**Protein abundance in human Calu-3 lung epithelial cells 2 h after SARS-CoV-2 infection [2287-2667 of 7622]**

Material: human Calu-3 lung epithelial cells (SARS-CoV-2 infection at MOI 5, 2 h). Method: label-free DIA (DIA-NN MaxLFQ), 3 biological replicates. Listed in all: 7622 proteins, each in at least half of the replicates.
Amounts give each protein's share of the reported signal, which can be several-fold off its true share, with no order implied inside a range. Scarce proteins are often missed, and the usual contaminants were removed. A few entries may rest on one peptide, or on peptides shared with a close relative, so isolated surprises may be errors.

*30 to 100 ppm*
- AAGAB – Alpha- and gamma-adaptin-binding protein p34
- AAK1 – AP2-associated protein kinase 1
- AAMP – Angio-associated migratory cell protein
- AAR2 – Protein AAR2 homolog
- ABHD10 – Palmitoyl-protein thioesterase ABHD10, mitochondrial
- ACAP2 – Arf-GAP with coiled-coil, ANK repeat and PH domain-containing protein 2
- ACOT4 – Peroxisomal succinyl-coenzyme A thioesterase
- ACSS2 – Acetyl-coenzyme A synthetase, cytoplasmic
- ADGRF1 – Adhesion G-protein coupled receptor F1
- ADPGK – ADP-dependent glucokinase
- AFG2A – ATPase family gene 2 protein homolog A
- AGFG1 – Arf-GAP domain and FG repeat-containing protein 1
- AGO2 – Protein argonaute-2
- AGPAT2 – 1-acyl-sn-glycerol-3-phosphate acyltransferase beta
- AKAP8 – A-kinase anchor protein 8
- AKR1C2 – Aldo-keto reductase family 1 member C2
- ALDH1B1 – Aldehyde dehydrogenase X, mitochondrial
- ANKHD1 – Ankyrin repeat and KH domain-containing protein 1
- ANXA9 – Annexin A9
- AP1M1 – AP-1 complex subunit mu-1
- AP1S3 – AP-1 complex subunit sigma-3
- APBA1 – Amyloid-beta A4 precursor protein-binding family A member 1
- APOL1 – Apolipoprotein L1
- APOO – MICOS complex subunit MIC26
- APP – Amyloid-beta precursor protein
- ARFGAP2 – ADP-ribosylation factor GTPase-activating protein 2
- ARL6IP1 – ADP-ribosylation factor-like protein 6-interacting protein 1
- ARL6IP4 – ADP-ribosylation factor-like protein 6-interacting protein 4
- ARL8A – ADP-ribosylation factor-like protein 8A
- ARPP19 – cAMP-regulated phosphoprotein 19
- ATG3 – Ubiquitin-like-conjugating enzyme ATG3
- ATL2 – Atlastin-2
- ATP13A1 – Endoplasmic reticulum transmembrane helix translocase
- ATXN2 – Ataxin-2
- AUP1 – Lipid droplet-regulating VLDL assembly factor AUP1
- AVL9 – Late secretory pathway protein AVL9 homolog
- BAIAP2L1 – BAR/IMD domain-containing adapter protein 2-like 1
- BCAS2 – Pre-mRNA-splicing factor SPF27
- BCL2L1 – Bcl-2-like protein 1
- BCL2L13 – Bcl-2-like protein 13
- BICD2 – Protein bicaudal D homolog 2
- BIN1 – Myc box-dependent-interacting protein 1
- C11orf68 – UPF0696 protein C11orf68
- CASP8 – Caspase-8
- CC2D1B – Coiled-coil and C2 domain-containing protein 1B
- CCDC50 – Coiled-coil domain-containing protein 50
- CCDC9 – Coiled-coil domain-containing protein 9
- CCS – Copper chaperone for superoxide dismutase
- CDC40 – Pre-mRNA-processing factor 17
- CDIPT – CDP-diacylglycerol--inositol 3-phosphatidyltransferase
- CFAP20 – Cilia- and flagella-associated protein 20
- CHCHD6 – MICOS complex subunit MIC25
- CHDH – Choline dehydrogenase, mitochondrial
- CHP1 – Calcineurin B homologous protein 1
- CHPF – Chondroitin sulfate synthase 2
- CIRBP – Cold-inducible RNA-binding protein
- CLPTM1L – Cisplatin resistance related protein CRR9p, isoform CRA_c
- CMBL – Carboxymethylenebutenolidase homolog
- CNPY3 – Protein canopy homolog 3
- COBL – Protein cordon-bleu
- COG5 – Conserved oligomeric Golgi complex subunit 5
- COPS5 – COP9 signalosome complex subunit 5
- COQ7 – NADPH-dependent 3-demethoxyubiquinone 3-hydroxylase, mitochondrial
- COQ9 – Ubiquinone biosynthesis protein COQ9, mitochondrial
- COX7C – Cytochrome c oxidase subunit 7C, mitochondrial
- CPOX – Oxygen-dependent coproporphyrinogen-III oxidase, mitochondrial
- CPSF2 – Cleavage and polyadenylation specificity factor subunit 2
- CREG1 – Protein CREG1
- CRYBG1 – Beta/gamma crystallin domain-containing protein 1
- CSTF1 – Cleavage stimulation factor subunit 1
- CUL3 – Cullin-3
- CYSTM1 – Cysteine-rich and transmembrane domain-containing protein 1
- CZIB – CXXC motif containing zinc binding protein
- DAG1 – Dystroglycan 1
- DBR1 – Lariat debranching enzyme
- DDX23 – Probable ATP-dependent RNA helicase DDX23
- DDX24 – ATP-dependent RNA helicase DDX24
- DDX50 – ATP-dependent RNA helicase DDX50
- DDX54 – ATP-dependent RNA helicase DDX54
- DDX56 – Probable ATP-dependent RNA helicase DDX56
- DHFR – Dihydrofolate reductase
- DHX16 – Pre-mRNA-splicing factor ATP-dependent RNA helicase DHX16
- DHX38 – Pre-mRNA-splicing factor ATP-dependent RNA helicase PRP16
- DIDO1 – Death-inducer obliterator 1
- DLG1 – Disks large homolog 1
- DNAJC11 – DnaJ homolog subfamily C member 11
- DNAJC13 – DnaJ homolog subfamily C member 13
- DPY30 – Protein dpy-30 homolog
- DPYSL3 – Dihydropyrimidinase-related protein 3
- ECHDC1 – Ethylmalonyl-CoA decarboxylase
- ECPAS – Proteasome adapter and scaffold protein ECM29
- EIF2B2 – Translation initiation factor eIF2B subunit beta
- EIF2B3 – Translation initiation factor eIF2B subunit gamma
- EIF2B4 – Translation initiation factor eIF2B subunit delta
- ELOVL5 – Very long chain fatty acid elongase 5
- EMC4 – ER membrane protein complex subunit 4
- ENO2 – Gamma-enolase
- EPS15 – Epidermal growth factor receptor substrate 15
- ERMP1 – Endoplasmic reticulum metallopeptidase 1
- ESRP1 – Epithelial splicing regulatory protein 1
- FADD – FAS-associated death domain protein
- FAM210A – Protein FAM210A
- FAM83H – Protein FAM83H
- FAR1 – Fatty acyl-CoA reductase 1
- FASTKD2 – FAST kinase domain-containing protein 2, mitochondrial
- FIS1 – Mitochondrial fission 1 protein
- FKBP8 – Peptidyl-prolyl cis-trans isomerase FKBP8
- FMR1 – Fragile X messenger ribonucleoprotein 1
- FNDC3B – Fibronectin type III domain-containing protein 3B
- FRYL – Protein furry homolog-like
- FUCA1 – Tissue alpha-L-fucosidase
- GABRP – Gamma-aminobutyric acid receptor subunit pi
- GALM – Galactose mutarotase
- GALNT5 – Polypeptide N-acetylgalactosaminyltransferase 5
- GBP1 – Guanylate-binding protein 1
- GBP2 – Guanylate-binding protein 2
- GEMIN5 – Gem-associated protein 5
- GIGYF2 – GRB10-interacting GYF protein 2
- GLDC – Glycine dehydrogenase (decarboxylating), mitochondrial
- GLYR1 – Cytokine-like nuclear factor N-PAC
- GNAI2 – Guanine nucleotide-binding protein G(i) subunit alpha-2
- GNPNAT1 – Glucosamine 6-phosphate N-acetyltransferase
- GOLIM4 – Golgi integral membrane protein 4
- GON7 – EKC/KEOPS complex subunit GON7
- GOSR1 – Golgi SNAP receptor complex member 1
- GPR107 – Protein GPR107
- GPR18 – N-arachidonyl glycine receptor
- GPX4 – Phospholipid hydroperoxide glutathione peroxidase GPX4
- GTF2F2 – General transcription factor IIF subunit 2
- GTPBP1 – GTP-binding protein 1
- HCCS – Holocytochrome c-type synthase
- HPCAL1 – Hippocalcin-like protein 1
- HSP90AB4P – Putative heat shock protein HSP 90-beta 4
- HSPA13 – Heat shock 70 kDa protein 13
- HSPA14 – Heat shock 70 kDa protein 14
- HSPA4L – Heat shock 70 kDa protein 4L
- IFIT2 – Interferon-induced protein with tetratricopeptide repeats 2
- IK – Protein Red
- ILK – Scaffold protein ILK
- ILVBL – 2-hydroxyacyl-CoA lyase 2
- IMPA1 – Inositol monophosphatase 1
- IPO5 – Importin-5
- ISCU – Iron-sulfur cluster assembly enzyme ISCU
- ISLR – Immunoglobulin superfamily containing leucine-rich repeat protein
- KDM3B – Lysine-specific demethylase 3B
- KIF2A – Kinesin-like protein KIF2A
- KLC1 – Kinesin light chain 1
- KLC4 – Kinesin light chain 4
- LAMA5 – Laminin subunit alpha-5
- LAMTOR5 – Ragulator complex protein LAMTOR5
- LCMT1 – Leucine carboxyl methyltransferase 1
- LDLR – Low-density lipoprotein receptor
- LLGL2 – LLGL scribble cell polarity complex component 2
- LLPH – Protein LLP homolog
- LNPK – Endoplasmic reticulum junction formation protein lunapark
- LRP8 – Low-density lipoprotein receptor-related protein 8
- LSG1 – Large subunit GTPase 1 homolog
- LSM6 – U6 snRNA-associated Sm-like protein LSm6
- LYZ – Lysozyme C
- MAFF – Transcription factor MafF
- MAP3K3 – Mitogen-activated protein kinase kinase kinase 3
- MAPK14 – Mitogen-activated protein kinase 14
- MBP – Myelin basic protein
- MECP2 – Methyl-CpG-binding protein 2
- MED14 – Mediator of RNA polymerase II transcription subunit 14
- MET – Hepatocyte growth factor receptor
- MGAT2 – Alpha-1,6-mannosyl-glycoprotein 2-beta-N-acetylglucosaminyltransferase
- MIX23 – Protein MIX23
- MPG – DNA-3-methyladenine glycosylase
- MRPL43 – Large ribosomal subunit protein mL43
- MRPL44 – Large ribosomal subunit protein mL44
- MRPL48 – Large ribosomal subunit protein mL48
- MRPL49 – Large ribosomal subunit protein mL49
- MRPL54 – Large ribosomal subunit protein mL54
- MRPS2 – Small ribosomal subunit protein uS2m
- MRPS31 – Small ribosomal subunit protein mS31
- MRPS9 – Small ribosomal subunit protein uS9m
- MT-CYB – Cytochrome b
- MT-ND6 – NADH-ubiquinone oxidoreductase chain 6
- MTFP1 – Mitochondrial fission process protein 1
- MTHFD1L – Monofunctional C1-tetrahydrofolate synthase, mitochondrial
- MTPAP – Poly(A) RNA polymerase, mitochondrial
- MTX1 – Metaxin-1
- MVK – Mevalonate kinase
- MYO18A – Unconventional myosin-XVIIIa
- N – Nucleoprotein from Severe acute respiratory syndrome coronavirus 2
- NAA35 – N-alpha-acetyltransferase 35, NatC auxiliary subunit
- NAGA – Alpha-N-acetylgalactosaminidase
- NARS2 – Asparaginyl-tRNA synthetase
- NDRG3 – Protein NDRG3
- NDUFA12 – NADH dehydrogenase [ubiquinone] 1 alpha subcomplex subunit 12
- NDUFA2 – NADH dehydrogenase [ubiquinone] 1 alpha subcomplex subunit 2
- NDUFA5 – NADH dehydrogenase [ubiquinone] 1 alpha subcomplex subunit 5
- NDUFA8 – NADH dehydrogenase [ubiquinone] 1 alpha subcomplex subunit 8
- NDUFAF4 – NADH dehydrogenase [ubiquinone] 1 alpha subcomplex assembly factor 4
- NDUFC2 – NADH dehydrogenase [ubiquinone] 1 subunit C2
- NECAP2 – Adaptin ear-binding coat-associated protein 2
- NECTIN2 – Nectin-2
- NEDD4 – E3 ubiquitin-protein ligase NEDD4
- NELFCD – Negative elongation factor C/D
- NENF – Neudesin
- NFATC2 – Nuclear factor of activated T-cells, cytoplasmic 2
- NFS1 – Cysteine desulfurase
- NHSL3 – NHS-like protein 3
- NIF3L1 – NIF3-like protein 1
- NIT1 – Deaminated glutathione amidase
- NOB1 – RNA-binding protein NOB1
- NOL10 – Nucleolar protein 10
- NRDC – Nardilysin
- NSA2 – Ribosome biogenesis protein NSA2 homolog
- NT5C – 5'(3')-deoxyribonucleotidase, cytosolic type
- NT5C3A – Cytosolic 5'-nucleotidase 3A
- NT5DC2 – 5'-nucleotidase domain-containing protein 2
- NUBP2 – Cytosolic Fe-S cluster assembly factor NUBP2
- NUDT19 – Acyl-coenzyme A diphosphatase NUDT19
- NUDT8 – Mitochondrial coenzyme A diphosphatase NUDT8
- NUFIP2 – FMR1-interacting protein NUFIP2
- NUP107 – Nuclear pore complex protein Nup107
- NUP155 – Nuclear pore complex protein Nup155
- NUP160 – Nuclear pore complex protein Nup160
- NUP214 – Nuclear pore complex protein Nup214
- NUP37 – Nucleoporin Nup37
- NUP88 – Nuclear pore complex protein Nup88
- OASL – 2'-5'-oligoadenylate synthase-like protein
- OS9 – Protein OS-9
- OSBPL2 – Oxysterol-binding protein-related protein 2
- OSBPL8 – Oxysterol-binding protein-related protein 8
- OSTF1 – Osteoclast-stimulating factor 1
- OXA1L – Mitochondrial inner membrane protein OXA1L
- PAPSS2 – Bifunctional 3'-phosphoadenosine 5'-phosphosulfate synthase 2
- PARN – Poly(A)-specific ribonuclease PARN
- PAXX – Protein PAXX
- PBK – Lymphokine-activated killer T-cell-originated protein kinase
- PCYT2 – Ethanolamine-phosphate cytidylyltransferase
- PDE4DIP – Myomegalin
- PDZD11 – PDZ domain-containing protein 11
- PIGU – GPI-anchor transamidase component PIGU
- PIK3AP1 – Phosphoinositide 3-kinase adapter protein 1
- PLAA – Phospholipase A-2-activating protein
- PLEKHA5 – Pleckstrin homology domain-containing family A member 5
- PLEKHA6 – Pleckstrin homology domain-containing family A member 6
- PLOD1 – Procollagen-lysine,2-oxoglutarate 5-dioxygenase 1
- PM20D2 – Xaa-Arg dipeptidase
- PMPCA – Mitochondrial-processing peptidase subunit alpha
- PNKP – Bifunctional polynucleotide phosphatase/kinase
- PNO1 – RNA-binding protein PNO1
- POC1B – POC1 centriolar protein homolog B
- POLDIP2 – Polymerase delta-interacting protein 2
- POLDIP3 – Polymerase delta-interacting protein 3
- POLR1B – DNA-directed RNA polymerase I subunit RPA2
- POLR1E – DNA-directed RNA polymerase I subunit RPA49
- POLR1F – DNA-directed RNA polymerase I subunit RPA43
- POLR2F – DNA-directed RNA polymerases I, II, and III subunit RPABC2
- POLR2K – DNA-directed RNA polymerases I, II, and III subunit RPABC4
- PPIL2 – RING-type E3 ubiquitin-protein ligase PPIL2
- PPP4R1 – Serine/threonine-protein phosphatase 4 regulatory subunit 1
- PPP6C – Serine/threonine-protein phosphatase 6 catalytic subunit
- PPP6R3 – Serine/threonine-protein phosphatase 6 regulatory subunit 3
- PRPS1 – Ribose-phosphate pyrophosphokinase 1
- PRPS2 – Ribose-phosphate pyrophosphokinase 2
- PSME3IP1 – PSME3-interacting protein
- PSMG1 – Proteasome assembly chaperone 1
- PTCD3 – Pentatricopeptide repeat domain-containing protein 3, mitochondrial
- PTK2 – Focal adhesion kinase 1
- PXN – Paxillin
- PYGL – Glycogen phosphorylase, liver form
- QKI – KH domain-containing RNA-binding protein QKI
- RAB27B – Ras-related protein Rab-27B
- RAB28 – Ras-related protein Rab-28
- RAB3GAP2 – Rab3 GTPase-activating protein non-catalytic subunit
- RAB8B – Ras-related protein Rab-8B
- RAB9A – Ras-related protein Rab-9A
- RABGGTA – Geranylgeranyl transferase type-2 subunit alpha
- RABIF – Guanine nucleotide exchange factor MSS4
- RABL6 – Rab-like protein 6
- RAD50 – DNA repair protein RAD50
- RARRES1 – Retinoic acid receptor responder protein 1
- RAVER1 – Ribonucleoprotein PTB-binding 1
- RBM22 – Pre-mRNA-splicing factor RBM22
- RBM27 – RNA-binding protein 27
- RFC2 – Replication factor C subunit 2
- RFC4 – Replication factor C subunit 4
- RIC8A – Chaperone Ric-8A
- RNASET2 – Ribonuclease T2
- RNF181 – E3 ubiquitin-protein ligase RNF181
- RPA1 – Replication protein A 70 kDa DNA-binding subunit
- RPL26L1 – Ribosomal protein uL24-like
- RRP1 – Ribosomal RNA processing protein 1 homolog A
- RTL5 – Retrotransposon Gag-like protein 5
- SAP30BP – SAP30-binding protein
- SART1 – U4/U6.U5 tri-snRNP-associated protein 1
- SCYL2 – SCY1-like protein 2
- SEC23IP – SEC23-interacting protein
- SERPINF1 – Pigment epithelium-derived factor
- SH3GL1 – Endophilin-A2
- SH3GLB1 – Endophilin-B1
- SHMT1 – Serine hydroxymethyltransferase, cytosolic
- SHOC1 – Protein shortage in chiasmata 1 ortholog
- SHTN1 – Shootin-1
- SIRT2 – NAD-dependent protein deacetylase sirtuin-2
- SKIC2 – Superkiller complex protein 2
- SLC12A7 – Solute carrier family 12 member 7
- SLC16A3 – Monocarboxylate transporter 4
- SLC25A12 – Electrogenic aspartate/glutamate antiporter SLC25A12, mitochondrial
- SLC25A13 – Electrogenic aspartate/glutamate antiporter SLC25A13, mitochondrial
- SLC30A1 – Proton-coupled zinc antiporter SLC30A1
- SLK – STE20-like serine/threonine-protein kinase
- SLTM – SAFB-like transcription modulator
- SMC3 – Structural maintenance of chromosomes protein 3
- SMU1 – WD40 repeat-containing protein SMU1
- SNAP23 – Synaptosomal-associated protein 23
- SNAP29 – Synaptosomal-associated protein 29
- SNCA – Alpha-synuclein
- SNX27 – Sorting nexin-27
- SNX5 – Sorting nexin-5
- SOX6 – Transcription factor SOX-6
- SPINT1 – Kunitz-type protease inhibitor 1
- SPOCK2 – Testican-2
- SPRYD4 – SPRY domain-containing protein 4
- SPTLC2 – Serine palmitoyltransferase 2
- SRPK1 – SRSF protein kinase 1
- SSH3 – Protein phosphatase Slingshot homolog 3
- STAT6 – Signal transducer and activator of transcription 6
- STUB1 – E3 ubiquitin-protein ligase CHIP
- SUN1 – SUN domain-containing protein 1
- SUPV3L1 – ATP-dependent RNA helicase SUPV3L1, mitochondrial
- TACC1 – Transforming acidic coiled-coil-containing protein 1
- TARS2 – Threonine--tRNA ligase, mitochondrial
- TAX1BP1 – Tax1-binding protein 1
- TAX1BP3 – Tax1-binding protein 3
- TBC1D9B – TBC1 domain family member 9B
- TBCC – Tubulin-specific chaperone C
- TBL2 – Transducin beta-like protein 2
- TEX264 – Testis-expressed protein 264
- TGOLN2 – Trans-Golgi network integral membrane protein 2
- THOC3 – THO complex subunit 3
- THOC6 – THO complex subunit 6
- TIA1 – Cytotoxic granule associated RNA binding protein TIA1
- TM2D1 – TM2 domain containing 1, isoform CRA_c
- TMEM14C – Transmembrane protein 14C
- TMEM30A – Cell cycle control protein 50A
- TMEM63A – Mechanosensitive cation channel TMEM63A
- TMF1 – TATA element modulatory factor
- TRIM16 – Tripartite motif-containing protein 16
- TRIP10 – Cdc42-interacting protein 4
- TRUB1 – Pseudouridylate synthase TRUB1
- TTYH3 – Protein tweety homolog 3
- UBAC2 – Ubiquitin-associated domain-containing protein 2
- UBAP1 – Ubiquitin-associated protein 1
- UBE2H – Ubiquitin-conjugating enzyme E2 H
- UCHL3 – Ubiquitin carboxyl-terminal hydrolase isozyme L3
- USP11 – Ubiquitin carboxyl-terminal hydrolase 11
- USP21 – Ubiquitin carboxyl-terminal hydrolase 21
- UTP14A – U3 small nucleolar RNA-associated protein 14 homolog A
- UTP18 – U3 small nucleolar RNA-associated protein 18 homolog
- UTP4 – U3 small nucleolar RNA-associated protein 4 homolog
- VAV2 – Guanine nucleotide exchange factor VAV2
- VMP1 – Vacuole membrane protein 1
- VPS13C – Intermembrane lipid transfer protein VPS13C
- VPS45 – Vacuolar protein sorting-associated protein 45
- VRK1 – Serine/threonine-protein kinase VRK1
- VWA8 – von Willebrand factor A domain-containing protein 8
- WASF2 – Actin-binding protein WASF2
- WASHC3 – WASH complex subunit 3
- WASHC5 – WASH complex subunit 5
- WDR18 – WD repeat-containing protein 18
- WDR33 – pre-mRNA 3' end processing protein WDR33
- WDR5 – WD repeat-containing protein 5
- WDR55 – WD repeat-containing protein 55
- XPO6 – Exportin-6
- XRCC1 – DNA repair protein XRCC1
- XRCC4 – DNA repair protein XRCC4
- XRN2 – 5'-3' exoribonuclease 2
- YIPF5 – Protein YIPF5
- YTHDF2 – YTH domain-containing family protein 2
- ZC3H11A – Zinc finger CCCH domain-containing protein 11A
- ZC3H14 – Zinc finger CCCH domain-containing protein 14
- ZCCHC8 – Zinc finger CCHC domain-containing protein 8
- ZFR – Zinc finger RNA-binding protein
- ZNF185 – Zinc finger protein 185
- ZNF326 – DBIRD complex subunit ZNF326